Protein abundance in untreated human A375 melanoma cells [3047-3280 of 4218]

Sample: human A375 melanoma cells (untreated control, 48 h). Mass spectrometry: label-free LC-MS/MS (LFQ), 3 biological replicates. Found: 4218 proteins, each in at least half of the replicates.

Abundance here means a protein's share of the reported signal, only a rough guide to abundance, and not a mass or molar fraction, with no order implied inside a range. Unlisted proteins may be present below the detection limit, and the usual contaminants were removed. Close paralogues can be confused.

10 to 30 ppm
gene name	protein name
AAK1	AP2-associated protein kinase 1
ABCB7	Iron-sulfur clusters transporter ABCB7, mitochondrial
ABCC1	Multidrug resistance-associated protein 1
ACOX3	Peroxisomal acyl-coenzyme A oxidase 3
ACP2	Lysosomal acid phosphatase
ACSS2	Acetyl-coenzyme A synthetase, cytoplasmic
ACYP1	Acylphosphatase-1
ADAM10	Disintegrin and metalloproteinase domain-containing protein 10
AFF4	AF4/FMR2 family member 4
ALCAM	CD166 antigen
ALDH1L2	Mitochondrial 10-formyltetrahydrofolate dehydrogenase
ALDH4A1	Delta-1-pyrroline-5-carboxylate dehydrogenase, mitochondrial
ANKHD1	Ankyrin repeat and KH domain-containing protein 1
APP	Amyloid-beta precursor protein
ARHGAP12	Rho GTPase-activating protein 12
ASPSCR1	Tether containing UBX domain for GLUT4
ATF7IP	Activating transcription factor 7-interacting protein 1
ATP2B4	Plasma membrane calcium-transporting ATPase 4
ATP6AP1	V-type proton ATPase subunit S1
B3GAT3	Galactosylgalactosylxylosylprotein 3-beta-glucuronosyltransferase 3
BRD2	Bromodomain-containing protein 2
BUB1B	Mitotic checkpoint serine/threonine-protein kinase BUB1 beta
C11orf68	UPF0696 protein C11orf68
CADM1	Cell adhesion molecule 1
CAMK2G	Calcium/calmodulin-dependent protein kinase type II subunit gamma
CARS2	Probable cysteine--tRNA ligase, mitochondrial
CASP4	Caspase-4
CBX8	Chromobox protein homolog 8
CDK12	Cyclin-dependent kinase 12
CDK5RAP3	CDK5 regulatory subunit-associated protein 3
CDK7	Cyclin-dependent kinase 7
CENPF	Centromere protein F
CEP97	Centrosomal protein of 97 kDa
CGGBP1	CGG triplet repeat-binding protein 1
CHAF1A	Chromatin assembly factor 1 subunit A
CHLSN	Protein cholesin
CHRAC1	Chromatin accessibility complex protein 1
CKS2	Cyclin-dependent kinases regulatory subunit 2
CNOT2	CCR4-NOT transcription complex subunit 2
COA3	Cytochrome c oxidase assembly factor 3 homolog, mitochondrial
COL6A1	Collagen alpha-1(VI) chain
COQ9	Ubiquinone biosynthesis protein COQ9, mitochondrial
CPPED1	Serine/threonine-protein phosphatase CPPED1
CPT1A	Carnitine O-palmitoyltransferase 1, liver isoform
CREG1	Protein CREG1
CWC22	Pre-mRNA-splicing factor CWC22 homolog
DBR1	Lariat debranching enzyme
DCAF13	DDB1- and CUL4-associated factor 13
DCAF7	DDB1- and CUL4-associated factor 7
DDAH2	Putative hydrolase DDAH2
DHX37	Probable ATP-dependent RNA helicase DHX37
DLGAP4	Disks large-associated protein 4
DNPH1	5-hydroxymethyl-dUMP N-hydrolase
DPH6	Diphthine--ammonia ligase
EARS2	Nondiscriminating glutamyl-tRNA synthetase EARS2, mitochondrial
EHBP1L1	EH domain-binding protein 1-like protein 1
EML2	Echinoderm microtubule-associated protein-like 2
ENG	Endoglin
ERAL1	GTPase Era, mitochondrial
ERBIN	Erbin
ERCC6L	DNA excision repair protein ERCC-6-like
ERI3	ERI1 exoribonuclease 3
FAHD2A/FAHD2B	Oxaloacetate tautomerase FAHD2A, mitochondrial
FBXO22	F-box only protein 22
FDX1	Adrenodoxin, mitochondrial
FECH	Ferrochelatase, mitochondrial
FERMT1	Fermitin family homolog 1
FLYWCH2	FLYWCH family member 2
GDAP1	Ganglioside-induced differentiation-associated protein 1
GEMIN7	Gem-associated protein 7
GHITM	Growth hormone-inducible transmembrane protein
GINS2	DNA replication complex GINS protein PSF2
GINS4	DNA replication complex GINS protein SLD5
GLE1	mRNA export factor GLE1
GMPPA	Mannose-1-phosphate guanylyltransferase regulatory subunit alpha
GNA13	Guanine nucleotide-binding protein subunit alpha-13
GOLGA5	Golgin subfamily A member 5
GOLM2	Protein GOLM2
GPATCH8	G patch domain-containing protein 8
GTF2H1	General transcription factor IIH subunit 1
GUF1	Translation factor GUF1, mitochondrial
HACD3	Very-long-chain (3R)-3-hydroxyacyl-CoA dehydratase 3
HDAC2	Histone deacetylase 2
HEATR3	HEAT repeat-containing protein 3
HEATR5B	HEAT repeat-containing protein 5B
HEBP1	Heme-binding protein 1
HEXA	Beta-hexosaminidase subunit alpha
HMGCL	Hydroxymethylglutaryl-CoA lyase, mitochondrial
HS1BP3	HCLS1-binding protein 3
INTS4	Integrator complex subunit 4
IQGAP3	Ras GTPase-activating-like protein IQGAP3
JUND	Transcription factor JunD
KCMF1	E3 ubiquitin-protein ligase KCMF1
KDSR	3-ketodihydrosphingosine reductase
KNSTRN	Small kinetochore-associated protein
KPNA1	Importin subunit alpha-5
LCMT1	Leucine carboxyl methyltransferase 1
LEO1	RNA polymerase-associated protein LEO1
LMCD1	LIM and cysteine-rich domains protein 1
LPCAT2	Lysophosphatidylcholine acyltransferase 2
LSG1	Large subunit GTPase 1 homolog
LSM14B	Protein LSM14 homolog B
LYPLAL1	Lysophospholipase-like protein 1
MAGEA10	Melanoma-associated antigen 10
MAGT1	Dolichyl-diphosphooligosaccharide--protein glycosyltransferase subunit MAGT1
MAIP1	m-AAA protease-interacting protein 1, mitochondrial
MARCHF5	E3 ubiquitin-protein ligase MARCHF5
MECP2	Methyl-CpG-binding protein 2
MED18	Mediator of RNA polymerase II transcription subunit 18
MED24	Mediator of RNA polymerase II transcription subunit 24
MELTF	Melanotransferrin
METTL14	N(6)-adenosine-methyltransferase non-catalytic subunit METTL14
METTL15/METTL15P1	12S rRNA N(4)-cytidine methyltransferase METTL15
MICALL1	MICAL-like protein 1
MMGT1	ER membrane protein complex subunit 5
MOB4	MOB-like protein phocein
MRFAP1	MORF4 family-associated protein 1
MRPL16	Large ribosomal subunit protein uL16m
MRPL41	Large ribosomal subunit protein mL41
MRPL47	Large ribosomal subunit protein uL29m
MRPS10	Small ribosomal subunit protein uS10m
MRPS16	Small ribosomal subunit protein bS16m
MTFR1L	Mitochondrial fission regulator 1-like
MTPAP	Poly(A) RNA polymerase, mitochondrial
MYL1/MYL3	Myosin light chain 1/3, skeletal muscle isoform
NDUFB5	NADH dehydrogenase [ubiquinone] 1 beta subcomplex subunit 5, mitochondrial
NF1	Neurofibromin
NFYC	Nuclear transcription factor Y subunit gamma
NOL3	Nucleolar protein 3
NOL7	U3 small nucleolar RNA-associated protein NOL7
NOL8	Nucleolar protein 8
NOM1	Nucleolar MIF4G domain-containing protein 1
NOP9	Nucleolar protein 9
NOPCHAP1	NOP protein chaperone 1
NPTN	Neuroplastin
NRAS	GTPase NRas
NSA2	Ribosome biogenesis protein NSA2 homolog
NUDT16	U8 snoRNA-decapping enzyme
NUP85	Nuclear pore complex protein Nup85
OSBPL11	Oxysterol-binding protein-related protein 11
OTULIN	Ubiquitin thioesterase otulin
PAIP2	Polyadenylate-binding protein-interacting protein 2
PAK1	Serine/threonine-protein kinase PAK 1
PARVA	Alpha-parvin
PCID2	PCI domain-containing protein 2
PCM1	Pericentriolar material 1 protein
PIGK	GPI-anchor transamidase
PIK3C3	Phosphatidylinositol 3-kinase catalytic subunit type 3
POLR2L	DNA-directed RNA polymerases I, II, and III subunit RPABC5
POLRMT	DNA-directed RNA polymerase, mitochondrial
POM121C/POM121	Nuclear envelope pore membrane protein POM 121C
PPHLN1	Periphilin-1
PPP1R11	E3 ubiquitin-protein ligase PPP1R11
PPP6C	Serine/threonine-protein phosphatase 6 catalytic subunit
PRUNE1	Exopolyphosphatase PRUNE1
PTBP3	Polypyrimidine tract-binding protein 3
RABGAP1	Rab GTPase-activating protein 1
RANBP6	Ran-binding protein 6
RBFOX2	RNA binding protein fox-1 homolog 2
RDH13	Retinol dehydrogenase 13
RDH14	Retinol dehydrogenase 14
RER1	Protein RER1
REXO4	RNA exonuclease 4
RSRC2	Arginine/serine-rich coiled-coil protein 2
RTN3	Reticulon-3
RWDD4	RWD domain-containing protein 4
SCD	Stearoyl-CoA desaturase
SCRN2	Secernin-2
SDSL	Serine dehydratase-like
SEC24B	Protein transport protein Sec24B
SEH1L	Nucleoporin SEH1
SEPTIN10	Septin-10
SH3PXD2B	SH3 and PX domain-containing protein 2B
SHOC2	Leucine-rich repeat protein SHOC-2
SNAP29	Synaptosomal-associated protein 29
SNAPIN	SNARE-associated protein Snapin
SPATS2	Spermatogenesis-associated serine-rich protein 2
SPCS1	Signal peptidase complex subunit 1
SPIN1	Spindlin-1
SPTLC2	Serine palmitoyltransferase 2
STAMBP	STAM-binding protein
STAU2	Double-stranded RNA-binding protein Staufen homolog 2
STRIP1	Striatin-interacting protein 1
STX3	Syntaxin-3
SUPT4H1	Transcription elongation factor SPT4
SUPV3L1	ATP-dependent RNA helicase SUPV3L1, mitochondrial
SUZ12	Polycomb protein SUZ12
SYNPO	Synaptopodin
SZRD1	SUZ RNA-binding domain-containing
TAF9	Transcription initiation factor TFIID subunit 9
TAP1	Antigen peptide transporter 1
TAP2	Antigen peptide transporter 2
TCF12	Transcription factor 12
TFB1M	Dimethyladenosine transferase 1, mitochondrial
TFIP11	Tuftelin-interacting protein 11
TGOLN2	Trans-Golgi network integral membrane protein 2
TIMM23/TIMM23B	Mitochondrial import inner membrane translocase subunit Tim23
TLK2	Serine/threonine-protein kinase tousled-like 2
TM9SF2	Transmembrane 9 superfamily member 2
TMA7	Translation machinery-associated protein 7
TNFAIP8	Tumor necrosis factor alpha-induced protein 8
TOE1	Target of EGR1 protein 1
TOM1	Target of Myb1 membrane trafficking protein
TOM1L2	TOM1-like protein 2
TOMM7	Mitochondrial import receptor subunit TOM7 homolog
TOR1A	Torsin-1A
TOR1B	Torsin-1B
TRAFD1	TRAF-type zinc finger domain-containing protein 1
TRMT11	tRNA (guanine(10)-N(2))-methyltransferase TRMT11
TRMT2A	tRNA (uracil-5-)-methyltransferase homolog A
TRRAP	Transformation/transcription domain-associated protein
TSC2	Tuberin
TTC27	Tetratricopeptide repeat protein 27
TTC9C	Tetratricopeptide repeat protein 9C
TTI2	TELO2-interacting protein 2
UBE2G1	Ubiquitin-conjugating enzyme E2 G1
UBL5	Ubiquitin-like protein 5
UBL7	Ubiquitin-like protein 7
UQCC2	Ubiquinol-cytochrome c reductase complex assembly factor 2
URB2	Unhealthy ribosome biogenesis protein 2 homolog
VAMP7	Vesicle-associated membrane protein 7
VIRMA	Protein virilizer homolog
VPS33A	Vacuolar protein sorting-associated protein 33A
VPS52	Vacuolar protein sorting-associated protein 52 homolog
WAC	WW domain-containing adapter protein with coiled-coil
WASHC4	WASH complex subunit 4
WDR6	tRNA (34-2'-O)-methyltransferase regulator WDR6
WRNIP1	ATPase WRNIP1
WWTR1	WW domain-containing transcription regulator protein 1
XPNPEP3	Xaa-Pro aminopeptidase 3
YTHDC1	YTH domain-containing protein 1
ZFYVE16	Zinc finger FYVE domain-containing protein 16
ZNF281	Zinc finger protein 281
ZNFX1	NFX1-type zinc finger-containing protein 1